# Aeromonas bestiarum cell proteome on chitin versus glucose

Aeromonas bestiarum DSM 13956 was grown in minimal medium with either glucose or amorphous chitin, prepared from crab shell, as the growth substrate; in the chitin cultures it served as the carbon and nitrogen source. Chitin is a polymer of N-acetylglucosamine, so its breakdown yields amino sugars plus acetate and ammonia released by deacetylation and deamination. Cell pellets were collected at the growth plateau and compared by label-free shotgun proteomics.

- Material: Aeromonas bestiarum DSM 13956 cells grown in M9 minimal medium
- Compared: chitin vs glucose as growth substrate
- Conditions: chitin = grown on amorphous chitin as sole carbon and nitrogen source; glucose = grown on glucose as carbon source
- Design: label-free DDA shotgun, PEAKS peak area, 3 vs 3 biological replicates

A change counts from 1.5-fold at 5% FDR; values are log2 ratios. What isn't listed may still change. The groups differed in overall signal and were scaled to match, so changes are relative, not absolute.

Of 1166 proteins compared, 59 were higher and 84 lower in “chitin” than in “glucose”.

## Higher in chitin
gene_name	protein_name	log2_ratio	replicates_agreeing
CK910_20330	Beta-N-acetylhexosaminidase	+10.0	3/3
CK910_23275	Outer membrane porin OprD family	+9.7	3/3
CK910_17790	Crotonase	+7.4	3/3
CK910_19670	Glycerophosphodiester phosphodiesterase	+6.5	3/3
CK910_16720	Citrate synthase	+6.1	3/3
CK910_03305	C4-dicarboxylate ABC transporter substrate-binding protein	+6.0	3/3
CK910_16485	Ribose ABC transporter substrate-binding protein RbsB	+5.8	3/3
CK910_12845	Malate synthase	+5.6	3/3
CK910_17885	DUF485 domain-containing protein	+5.3	3/3
CK910_09280	YtfJ family protein	+5.1	3/3
CK910_05095	Leucine ABC transporter subunit substrate-binding protein LivK	+4.9	3/3
CK910_17975	Oligopeptide ABC transporter substrate-binding protein OppA	+4.8	3/3
CK910_08770	DUF4426 domain-containing protein	+4.6	3/3
pepA	Probable cytosol aminopeptidase	+4.5	3/3
CK910_17820	Crotonase	+4.5	3/3
acs	Acetyl-coenzyme A synthetase	+4.4	3/3
actP	Cation acetate symporter	+4.4	3/3
CK910_21255	Uncharacterized protein	+4.3	3/3
CK910_06060	D-galactose-binding periplasmic protein	+4.3	3/3
CK910_15995	GNAT family N-acetyltransferase	+4.2	3/3
CK910_17685	Alpha/beta hydrolase	+3.9	3/3
CK910_20335	PTS glucose transporter subunit IIBC	+3.7	3/3
CK910_11660	Tungsten ABC transporter substrate-binding protein	+3.7	3/3
CK910_05870	Putrescine-binding periplasmic protein	+3.6	3/3
CK910_05865	Putrescine-binding periplasmic protein	+3.6	3/3
CK910_12630	ABC transporter substrate-binding protein	+3.6	3/3
CK910_14190	Homogentisate 1 2-dioxygenase	+3.5	3/3
CK910_22085	Aldehyde dehydrogenase	+3.3	3/3
CK910_19510	ABC transporter substrate-binding protein	+3.2	3/3
CK910_12840	Isocitrase	+3.2	3/3
cutC	Copper homeostasis protein CutC	+3.2	3/3
CK910_03940	BMP family ABC transporter substrate-binding protein	+3.0	3/3
ribB	3 4-dihydroxy-2-butanone 4-phosphate synthase	+3.0	3/3
CK910_09890	ABC transporter substrate-binding protein	+2.9	3/3
CK910_01755	Iron ABC transporter substrate-binding protein	+2.9	3/3
CK910_22010	Amino acid ABC transporter substrate-binding protein	+2.8	3/3
CK910_04685	Amino acid ABC transporter substrate-binding protein	+2.8	3/3
CK910_17310	Long-chain fatty acid transporter	+2.7	3/3
CK910_19645	Ecotin	+2.6	3/3
CK910_12105	Usp domain-containing protein	+2.5	3/3
CK910_14655	Oligopeptide ABC transporter substrate-binding protein OppA	+2.5	3/3
petA	Ubiquinol-cytochrome c reductase iron-sulfur subunit	+2.4	3/3
sucD	Succinate--CoA ligase	+2.4	3/3
CK910_04925	Cytosine deaminase	+2.4	3/3
gabD	Succinate-semialdehyde dehydrogenase (NADP(+))	+2.4	3/3
CK910_11130	Succinyldiaminopimelate aminotransferase	+2.4	3/3
alr	Broad specificity amino-acid racemase	+2.2	3/3
mmsA	Methylmalonate-semialdehyde dehydrogenase (CoA acylating)	+2.1	3/3
astB	N-succinylarginine dihydrolase	+2.0	3/3
CK910_19600	Maltodextrin-binding protein	+2.0	3/3
prpB	2-methylisocitrate lyase	+1.9	3/3
nagB	Glucosamine-6-phosphate deaminase	+1.8	3/3
pspA	Phage shock protein PspA	+1.8	3/3
CK910_05050	Lipase	+1.8	3/3
CK910_23485	Bifunctional metallophosphatase/5'-nucleotidase	+1.6	3/3
CK910_03850	Aldehyde dehydrogenase PuuC	+1.5	3/3
CK910_20405	Alkyl hydroperoxide reductase C	+1.5	3/3
CK910_20415	Hemolysin	+1.4	3/3
CK910_18900	RNA-binding protein	+1.4	3/3

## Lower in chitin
gene	protein_name	log2_ratio	replicates_agreeing
CK910_11335	Autonomous glycyl radical cofactor GrcA	-6.1	3/3
CK910_09910	Cytosol nonspecific dipeptidase	-6.0	2/2
CK910_00410	Methionine ABC transporter permease	-5.6	3/3
thiG	Thiazole synthase	-5.5	2/2
CK910_01975	Sulfate ABC transporter ATP-binding protein	-5.3	3/3
CK910_15055	Type IV secretion protein DotU	-5.2	2/2
gldA	Glycerol dehydrogenase	-4.8	3/3
speA	Biosynthetic arginine decarboxylase	-4.6	3/3
CK910_02510	Glutathione S-transferase	-4.1	3/3
secB	Protein-export protein SecB	-4.1	3/3
cysH	Phosphoadenosine 5'-phosphosulfate reductase	-4.0	3/3
CK910_11830	HPr family phosphocarrier protein	-3.8	3/3
tig	Trigger factor	-3.8	3/3
CK910_21885	Patatin	-3.7	3/3
guaC	GMP reductase	-3.7	3/3
CK910_01730	Arginine ABC transporter ATP-binding protein ArtP	-3.5	2/2
dhaL	Dihydroxyacetone kinase subunit L	-3.3	3/3
CK910_02530	Dipeptidase	-3.3	2/2
CK910_15015	Type VI secretion system contractile sheath small subunit	-2.9	3/3
CK910_09640	DUF469 domain-containing protein	-2.8	3/3
CK910_13565	2-oxoglutarate reductase	-2.8	3/3
ilvC	Ketol-acid reductoisomerase (NADP(+))	-2.7	3/3
CK910_08150	DUF416 domain-containing protein	-2.7	3/3
CK910_04630	Heat-shock protein IbpA	-2.6	3/3
zapD	Cell division protein ZapD	-2.6	3/3
fsa	Fructose-6-phosphate aldolase	-2.6	3/3
argG	Argininosuccinate synthase	-2.6	3/3
ilvD	Dihydroxy-acid dehydratase	-2.5	3/3
CK910_01045	Uncharacterized protein	-2.5	3/3
CK910_02005	Maltose acetyltransferase	-2.5	3/3
argH	Argininosuccinate lyase	-2.5	3/3
ftsZ	Cell division protein FtsZ	-2.3	3/3
CK910_23565	UDP-glucose 6-dehydrogenase	-2.3	3/3
metF	Methylenetetrahydrofolate reductase	-2.3	3/3
CK910_00330	Octaprenyl diphosphate synthase	-2.2	3/3
CK910_15990	Glycerol dehydrogenase	-2.1	3/3
CK910_11735	NAD-dependent malic enzyme	-2.1	3/3
CK910_22030	Peptidyl-prolyl cis-trans isomerase	-2.1	3/3
raiA	Ribosomal subunit interface protein	-2.0	3/3
gpt	Xanthine-guanine phosphoribosyltransferase	-2.0	3/3
glnA	Glutamine synthetase	-2.0	3/3
CK910_06420	Uncharacterized protein	-1.6	3/3
gap	Glyceraldehyde-3-phosphate dehydrogenase	-1.5	3/3
pyk	Pyruvate kinase	-1.3	3/3

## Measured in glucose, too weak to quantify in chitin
gene	name	replicates_detected
budA	Alpha-acetolactate decarboxylase	3/3
CK910_10030	Cytochrome C biogenesis protein CcsA	3/3
CK910_20485	DUF465 domain-containing protein	3/3
CK910_05105	6-phospho-alpha-glucosidase	3/3
CK910_01175	Glutamine ABC transporter ATP-binding protein	3/3
CK910_10655	L D-transpeptidase	3/3
CK910_11270	Bifunctional metallophosphatase/5'-nucleotidase	3/3
CK910_03980	SAM-dependent methyltransferase	3/3
CK910_19465	UDP-N-acetyl-D-mannosamine dehydrogenase	3/3
CK910_15010	Uncharacterized protein	3/3
metE	5-methyltetrahydropteroyltriglutamate--homocysteine methyltransferase	3/3
hisI	Histidine biosynthesis bifunctional protein HisIE	3/3
truD	tRNA pseudouridine synthase D	3/3
glpC	Anaerobic glycerol-3-phosphate dehydrogenase subunit C	3/3
hycE	Hydrogenase 3 large subunit	3/3
dnaJ	Chaperone protein DnaJ	3/3
mnmG	tRNA uridine 5-carboxymethylaminomethyl modification enzyme MnmG	3/3
CK910_09345	Antibiotic biosynthesis monooxygenase	3/3
CK910_15715	Anaerobic glycerol-3-phosphate dehydrogenase subunit B	3/3
CK910_21325	Peptide chain release factor 1	3/3
dxr	1-deoxy-D-xylulose 5-phosphate reductoisomerase	3/3
CK910_09130	Acyltransferase	3/3
CK910_06125	Uncharacterized protein	3/3
CK910_01120	N-acetyltransferase	3/3
CK910_12565	UPF0502 protein CK910_12565	3/3
CK910_09535	MFS transporter	3/3
CK910_16185	Condensin subunit E	3/3
pdxB	Erythronate-4-phosphate dehydrogenase	3/3
CK910_00885	Nucleoside triphosphate pyrophosphohydrolase	3/3
CK910_11415	Ribosomal RNA small subunit methyltransferase E	3/3
CK910_09070	Transporter	3/3
CK910_17455	Riboflavin synthase	3/3
CK910_11205	Uridine phosphorylase	3/3
dapB	4-hydroxy-tetrahydrodipicolinate reductase	3/3
CK910_08735	UPF0246 protein CK910_08735	3/3
CK910_21000	50S ribosomal protein L16 arginine hydroxylase	3/3
CK910_23445	U32 family peptidase	3/3
CK910_20090	Putative gluconeogenesis factor	3/3
arnT	Undecaprenyl phosphate-alpha-4-amino-4-deoxy-L-arabinose arabinosyl transferase	3/3
ubiG	Ubiquinone biosynthesis O-methyltransferase	3/3

Proteins higher on chitin include a beta-N-acetylhexosaminidase, an OprD-family outer membrane porin, acetyl-CoA synthetase with a cation acetate symporter, and malate synthase and citrate synthase, consistent with uptake of chitin breakdown products and use of acetate through the glyoxylate cycle. Proteins lower on chitin include the HPr phosphocarrier, glycerol dehydrogenase and the glycyl radical cofactor GrcA, while alpha-acetolactate decarboxylase of acetoin fermentation was detected only on glucose. Insoluble chitin settles with the cells, so the chitin pellets are not pure biomass.